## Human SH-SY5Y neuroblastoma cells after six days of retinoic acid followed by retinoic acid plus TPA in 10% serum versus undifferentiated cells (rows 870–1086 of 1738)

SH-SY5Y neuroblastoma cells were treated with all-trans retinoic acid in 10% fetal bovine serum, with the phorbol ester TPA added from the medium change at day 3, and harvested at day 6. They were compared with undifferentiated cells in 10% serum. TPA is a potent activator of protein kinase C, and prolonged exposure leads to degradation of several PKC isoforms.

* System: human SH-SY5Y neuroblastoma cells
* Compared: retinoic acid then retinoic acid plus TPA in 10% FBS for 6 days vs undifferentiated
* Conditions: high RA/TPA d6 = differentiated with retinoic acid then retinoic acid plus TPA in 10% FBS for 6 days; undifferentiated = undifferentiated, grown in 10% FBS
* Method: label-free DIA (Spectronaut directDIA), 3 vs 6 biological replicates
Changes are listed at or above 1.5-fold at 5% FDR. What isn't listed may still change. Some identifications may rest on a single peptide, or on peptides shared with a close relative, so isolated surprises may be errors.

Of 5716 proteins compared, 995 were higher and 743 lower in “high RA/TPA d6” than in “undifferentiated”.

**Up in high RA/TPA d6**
gene,protein_name,fold,same_direction_in
TMED2,Transmembrane emp24 domain-containing protein 2,2.3-fold,3/3
YIF1B,Protein YIF1B,2.3-fold,3/3
HSPA5,Endoplasmic reticulum chaperone BiP,2.3-fold,3/3
HID1,Protein HID1,2.3-fold,3/3
ITM2C,Integral membrane protein 2C,2.3-fold,3/3
SOD2,"Superoxide dismutase [Mn], mitochondrial",2.3-fold,3/3
CANX,Calnexin,2.3-fold,3/3
ERLIN1,Erlin-1,2.3-fold,3/3
CASP7,Caspase-7,2.3-fold,3/3
MGST2,Microsomal glutathione S-transferase 2,2.3-fold,3/3
TIMMDC1,"Complex I assembly factor TIMMDC1, mitochondrial",2.3-fold,3/3
TMEM126B,"Complex I assembly factor TMEM126B, mitochondrial",2.3-fold,3/3
SLC22A17,Solute carrier family 22 member 17,2.3-fold,3/3
HDHD3,Haloacid dehalogenase-like hydrolase domain-containing protein 3,2.3-fold,3/3
CYCS,Cytochrome c,2.3-fold,3/3
CLCN6,H(+)/Cl(-) exchange transporter 6,2.3-fold,3/3
UQCC1,Ubiquinol-cytochrome c reductase complex assembly factor 1,2.3-fold,3/3
SNX19,Sorting nexin-19,2.3-fold,3/3
IDH3B,"Isocitrate dehydrogenase [NAD] subunit beta, mitochondrial",2.3-fold,3/3
RRAS,Ras-related protein R-Ras,2.3-fold,3/3
IER3IP1,Immediate early response 3-interacting protein 1,2.3-fold,3/3
NAV2,Neuron navigator 2,2.3-fold,3/3
HYOU1,Hypoxia up-regulated protein 1,2.3-fold,3/3
PHF12,PHD finger protein 12,2.3-fold,3/3
CNP,"2',3'-cyclic-nucleotide 3'-phosphodiesterase",2.3-fold,3/3
DCLK1,Serine/threonine-protein kinase DCLK1,2.3-fold,3/3
SFXN3,Sideroflexin-3,2.3-fold,3/3
ARL8A,ADP-ribosylation factor-like protein 8A,2.3-fold,3/3
SEL1L,Protein sel-1 homolog 1,2.3-fold,3/3
CD59,CD59 glycoprotein,2.3-fold,3/3
GALE,UDP-glucose 4-epimerase,2.3-fold,3/3
PRNP,Major prion protein,2.3-fold,3/3
B4GALNT1,"Beta-1,4 N-acetylgalactosaminyltransferase 1",2.3-fold,3/3
SPCS3,Signal peptidase complex subunit 3,2.3-fold,3/3
TMED4,Transmembrane emp24 domain-containing protein 4,2.3-fold,3/3
CTNNA1,Catenin alpha-1,2.2-fold,3/3
SLC25A20,Mitochondrial carnitine/acylcarnitine carrier protein,2.2-fold,3/3
OPA3,Optic atrophy 3 protein,2.2-fold,3/3
HMGCL,"Hydroxymethylglutaryl-CoA lyase, mitochondrial",2.2-fold,3/3
SMIM7,Small integral membrane protein 7,2.2-fold,3/3
VAT1L,Synaptic vesicle membrane protein VAT-1 homolog-like,2.2-fold,3/3
ATL3,Atlastin-3,2.2-fold,3/3
CYC1,"Cytochrome c1, heme protein, mitochondrial",2.2-fold,3/3
CHCHD6,MICOS complex subunit MIC25,2.2-fold,3/3
SPTLC2,Serine palmitoyltransferase 2,2.2-fold,3/3
STT3A,Dolichyl-diphosphooligosaccharide--protein glycosyltransferase subunit STT3A,2.2-fold,3/3
IRF3,Interferon regulatory factor 3,2.2-fold,3/3
NCLN,BOS complex subunit NCLN,2.2-fold,3/3
RFX5,DNA-binding protein RFX5,2.2-fold,3/3
APOO,MICOS complex subunit MIC26,2.2-fold,3/3
KIAA1191,Putative monooxygenase p33MONOX,2.2-fold,3/3
HTRA2,"Serine protease HTRA2, mitochondrial",2.2-fold,3/3
DTNA,Dystrobrevin alpha,2.2-fold,3/3
POLG,DNA polymerase subunit gamma-1,2.2-fold,3/3
TUBGCP4,Gamma-tubulin complex component 4,2.2-fold,3/3
PXDN,Peroxidasin homolog,2.2-fold,3/3
ANKLE2,Ankyrin repeat and LEM domain-containing protein 2,2.2-fold,3/3
VAPB,Vesicle-associated membrane protein-associated protein B/C,2.2-fold,3/3
LAMC1,Laminin subunit gamma-1,2.2-fold,3/3
GGH,Gamma-glutamyl hydrolase,2.2-fold,3/3
SYNJ2BP,Synaptojanin-2-binding protein,2.2-fold,3/3
ABHD16A,Phosphatidylserine lipase ABHD16A,2.2-fold,3/3
HSD17B7,3-keto-steroid reductase/17-beta-hydroxysteroid dehydrogenase 7,2.2-fold,3/3
NDUFC2,NADH dehydrogenase [ubiquinone] 1 subunit C2,2.2-fold,3/3
VPS13A,Intermembrane lipid transfer protein VPS13A,2.2-fold,3/3
MTDH,Protein LYRIC,2.2-fold,3/3
NFIC,Nuclear factor 1 C-type,2.2-fold,3/3
STX5,Syntaxin-5,2.2-fold,3/3
MGAT5,"Alpha-1,6-mannosylglycoprotein 6-beta-N-acetylglucosaminyltransferase A",2.2-fold,3/3
HSP90B1,Endoplasmin,2.2-fold,3/3
GALC,Galactocerebrosidase,2.2-fold,3/3
PRKD3,Serine/threonine-protein kinase D3,2.2-fold,3/3
ISYNA1,Inositol-3-phosphate synthase 1,2.2-fold,3/3
TRAPPC6B,Trafficking protein particle complex subunit 6B,2.2-fold,3/3
FLOT1,Flotillin-1,2.2-fold,3/3
FKBP2,Peptidyl-prolyl cis-trans isomerase FKBP2,2.2-fold,3/3
LRRC8A,Volume-regulated anion channel subunit LRRC8A,2.2-fold,3/3
TGIF2LX,Homeobox protein TGIF2LX,2.2-fold,3/3
RAP1GAP2,Rap1 GTPase-activating protein 2,2.2-fold,3/3
EHBP1L1,EH domain-binding protein 1-like protein 1,2.2-fold,3/3
POLG2,DNA polymerase subunit gamma-2,2.2-fold,3/3
ALG2,"Alpha-1,3/1,6-mannosyltransferase ALG2",2.2-fold,3/3
CPT1A,"Carnitine O-palmitoyltransferase 1, liver isoform",2.2-fold,3/3
SRPRB,Signal recognition particle receptor subunit beta,2.2-fold,3/3
EFNB3,Ephrin-B3,2.2-fold,3/3
D2HGDH,"D-2-hydroxyglutarate dehydrogenase, mitochondrial",2.2-fold,3/3
SCAMP2,Secretory carrier-associated membrane protein 2,2.2-fold,3/3
MAVS,Mitochondrial antiviral-signaling protein,2.2-fold,3/3
DAGLB,Diacylglycerol lipase-beta,2.2-fold,3/3
CCS,Copper chaperone for superoxide dismutase,2.2-fold,3/3
ACSL3,Fatty acid CoA ligase Acsl3,2.2-fold,3/3
CDKN1A,Cyclin-dependent kinase inhibitor 1,2.2-fold,3/3
NDUFAF7,"Protein arginine methyltransferase NDUFAF7, mitochondrial",2.2-fold,3/3
TBC1D10B,TBC1 domain family member 10B,2.2-fold,3/3
SIRT3,"NAD-dependent protein deacetylase sirtuin-3, mitochondrial",2.2-fold,3/3
ABCD2,ATP-binding cassette sub-family D member 2,2.1-fold,3/3
MRPL40,Large ribosomal subunit protein mL40,2.1-fold,3/3
DPYSL3,Dihydropyrimidinase-related protein 3,2.1-fold,3/3
ARMC10,Armadillo repeat-containing protein 10,2.1-fold,3/3
EMC4,ER membrane protein complex subunit 4,2.1-fold,3/3
DLK1,Protein delta homolog 1,2.1-fold,3/3
MTARC1,Mitochondrial amidoxime-reducing component 1,2.1-fold,3/3
SGSH,N-sulphoglucosamine sulphohydrolase,2.1-fold,3/3
CTSB,Cathepsin B,2.1-fold,3/3
TMED9,Transmembrane emp24 domain-containing protein 9,2.1-fold,3/3
LRRC8C,Volume-regulated anion channel subunit LRRC8C,2.1-fold,3/3
SLC25A24,Mitochondrial adenyl nucleotide antiporter SLC25A24,2.1-fold,3/3
HSDL1,Inactive hydroxysteroid dehydrogenase-like protein 1,2.1-fold,3/3

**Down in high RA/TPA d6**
symbol,protein,fold,same_direction_in
RPS6,Small ribosomal subunit protein eS6,1.8-fold,3/3
ILKAP,Integrin-linked kinase-associated serine/threonine phosphatase 2C,1.8-fold,3/3
DDX19A,ATP-dependent RNA helicase DDX19A,1.8-fold,3/3
UBFD1,Ubiquitin domain-containing protein UBFD1,1.8-fold,3/3
CRIPT,Cysteine-rich PDZ-binding protein,1.8-fold,3/3
EIF3C,Eukaryotic translation initiation factor 3 subunit C,1.8-fold,3/3
RPS17,Small ribosomal subunit protein eS17,1.8-fold,3/3
RPL5,Large ribosomal subunit protein uL18,1.8-fold,3/3
ADSL,Adenylosuccinate lyase,1.8-fold,3/3
RPL37A,Large ribosomal subunit protein eL43,1.8-fold,3/3
DCX,Neuronal migration protein doublecortin,1.8-fold,3/3
RPL31,Large ribosomal subunit protein eL31,1.8-fold,3/3
NOP16,Nucleolar protein 16,1.8-fold,3/3
RPL15,Large ribosomal subunit protein eL15,1.8-fold,3/3
WDR12,Ribosome biogenesis protein WDR12,1.8-fold,3/3
GPN3,GPN-loop GTPase 3,1.8-fold,3/3
RPL18,Large ribosomal subunit protein eL18,1.8-fold,3/3
TJP2,Tight junction protein 2,1.8-fold,3/3
RWDD4,RWD domain-containing protein 4,1.8-fold,3/3
MOCS3,Adenylyltransferase and sulfurtransferase MOCS3,1.8-fold,3/3
BID,BH3-interacting domain death agonist,1.8-fold,3/3
RPL17,Large ribosomal subunit protein uL22,1.8-fold,3/3
EIF5A,Eukaryotic translation initiation factor 5A-1,1.8-fold,3/3
KIAA1143,Uncharacterized protein KIAA1143,1.8-fold,3/3
RPL13,Large ribosomal subunit protein eL13,1.8-fold,3/3
IRGQ,Immunity-related GTPase family Q protein,1.8-fold,3/3
RPL14,Large ribosomal subunit protein eL14,1.8-fold,3/3
PES1,Pescadillo homolog,1.8-fold,3/3
NUDT3,Diphosphoinositol polyphosphate phosphohydrolase 1,1.8-fold,3/3
RPL6,Large ribosomal subunit protein eL6,1.8-fold,3/3
TXNL1,Thioredoxin-like protein 1,1.8-fold,3/3
PPM1G,Protein phosphatase 1G,1.8-fold,3/3
PUS7,Pseudouridylate synthase 7 homolog,1.8-fold,3/3
CAPRIN1,Caprin-1,1.8-fold,3/3
CTPS1,CTP synthase 1,1.8-fold,3/3
UMPS,Uridine 5'-monophosphate synthase,1.8-fold,3/3
PEPD,Xaa-Pro dipeptidase,1.8-fold,3/3
MAP2K6,Dual specificity mitogen-activated protein kinase kinase 6,1.8-fold,3/3
LARP7,La-related protein 7,1.8-fold,3/3
ORC2,Origin recognition complex subunit 2,1.8-fold,3/3
EIF6,Eukaryotic translation initiation factor 6,1.8-fold,3/3
RPL22,Large ribosomal subunit protein eL22,1.8-fold,3/3
USP13,Ubiquitin carboxyl-terminal hydrolase 13,1.8-fold,3/3
LUC7L3,Luc7-like protein 3,1.8-fold,3/3
MOCS2,Molybdopterin synthase sulfur carrier subunit,1.8-fold,3/3
SRP14,Signal recognition particle 14 kDa protein,1.8-fold,3/3
SNX33,Sorting nexin-33,1.8-fold,3/3
EPM2AIP1,EPM2A-interacting protein 1,1.8-fold,3/3
CAD,Multifunctional protein CAD,1.8-fold,3/3
NAA50,N-alpha-acetyltransferase 50,1.8-fold,3/3
NACC1,Nucleus accumbens-associated protein 1,1.8-fold,3/3
AACS,Acetoacetyl-CoA synthetase,1.8-fold,3/3
SMN1,Survival motor neuron protein,1.8-fold,3/3
RPS19,Small ribosomal subunit protein eS19,1.8-fold,3/3
FAU,Ubiquitin-like FUBI-ribosomal protein eS30 fusion protein,1.8-fold,3/3
PRCC,Proline-rich protein PRCC,1.8-fold,3/3
NIFK,MKI67 FHA domain-interacting nucleolar phosphoprotein,1.8-fold,3/3
TTC1,Tetratricopeptide repeat protein 1,1.8-fold,3/3
STON2,Stonin-2,1.8-fold,3/3
EPHB2,Ephrin type-B receptor 2,1.8-fold,3/3
PDCD11,Protein RRP5 homolog,1.8-fold,3/3
JPT2,Jupiter microtubule associated homolog 2,1.7-fold,3/3
QTRT2,Queuine tRNA-ribosyltransferase accessory subunit 2,1.7-fold,3/3
LRRC40,Leucine-rich repeat-containing protein 40,1.7-fold,3/3
USP15,Ubiquitin carboxyl-terminal hydrolase 15,1.7-fold,3/3
MSI1,RNA-binding protein Musashi homolog 1,1.7-fold,3/3
CIP2A,Protein CIP2A,1.7-fold,3/3
AKT1S1,Proline-rich AKT1 substrate 1,1.7-fold,3/3
CBLN4,Cerebellin-4,1.7-fold,3/3
STRAP,Serine-threonine kinase receptor-associated protein,1.7-fold,3/3
NOP2,28S rRNA (cytosine(4447)-C(5))-methyltransferase,1.7-fold,3/3
TKFC,Triokinase/FMN cyclase,1.7-fold,3/3
SNX3,Sorting nexin-3,1.7-fold,3/3
URB2,Unhealthy ribosome biogenesis protein 2 homolog,1.7-fold,3/3
EBNA1BP2,Probable rRNA-processing protein EBP2,1.7-fold,3/3
PICK1,PRKCA-binding protein,1.7-fold,3/3
DCK,Deoxycytidine kinase,1.7-fold,3/3
PRC1,Protein regulator of cytokinesis 1,1.7-fold,3/3
MBD3,Methyl-CpG-binding domain protein 3,1.7-fold,3/3
SPG21,Maspardin,1.7-fold,3/3
PTBP2,Polypyrimidine tract-binding protein 2,1.7-fold,3/3
TATDN1,Deoxyribonuclease TATDN1,1.7-fold,3/3
TWIST1,Twist-related protein 1,1.7-fold,3/3
RPS21,Small ribosomal subunit protein eS21,1.7-fold,3/3
GLCCI1,Glucocorticoid-induced transcript 1 protein,1.7-fold,3/3
MCRIP1,Mapk-regulated corepressor-interacting protein 1,1.7-fold,3/3
SNX27,Sorting nexin-27,1.7-fold,3/3
UBE2K,Ubiquitin-conjugating enzyme E2 K,1.7-fold,3/3
LDHB,L-lactate dehydrogenase B chain,1.7-fold,3/3
GLRX3,Glutaredoxin-3,1.7-fold,3/3
ATIC,Bifunctional purine biosynthesis protein ATIC,1.7-fold,3/3
RPL23,Large ribosomal subunit protein uL14,1.7-fold,3/3
STMN2,Stathmin-2,1.7-fold,3/3
CDC16,Cell division cycle protein 16 homolog,1.7-fold,3/3
TXNDC9,Thioredoxin domain-containing protein 9,1.7-fold,3/3
SPIN2A/SPIN2B,Spindlin-2A,1.7-fold,3/3
FASN,Fatty acid synthase,1.7-fold,3/3
IMPDH1,Inosine-5'-monophosphate dehydrogenase 1,1.7-fold,3/3
DNAJA1,DnaJ homolog subfamily A member 1,1.7-fold,3/3
WDR70,WD repeat-containing protein 70,1.7-fold,3/3
XPO5,Exportin-5,1.7-fold,3/3
DDX47,Probable ATP-dependent RNA helicase DDX47,1.7-fold,3/3
MLH1,DNA mismatch repair protein Mlh1,1.7-fold,3/3
NME4,"Nucleoside diphosphate kinase, mitochondrial",1.7-fold,3/3
HSPA8,Heat shock cognate 71 kDa protein,1.7-fold,3/3
ANP32B,Acidic leucine-rich nuclear phosphoprotein 32 family member B,1.7-fold,3/3
HMGB2,High mobility group protein B2,1.7-fold,3/3
RPL10,Large ribosomal subunit protein uL16,1.7-fold,3/3
PBDC1,Protein PBDC1,1.7-fold,3/3